Aedes aegypti 5572470, Large ribosomal subunit protein uL13 [Q16US7]

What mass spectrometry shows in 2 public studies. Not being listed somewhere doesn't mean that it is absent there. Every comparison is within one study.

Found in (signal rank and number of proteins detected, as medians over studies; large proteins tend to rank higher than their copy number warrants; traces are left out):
midgut	no. 67 of 2900 (1 study)
embryo (Aedes aegypti with Wolbachia pipientis)	no. 280 of 1000 (1 study)
testis (Aedes aegypti with Wolbachia pipientis)	no. 780 of 2400 (1 study)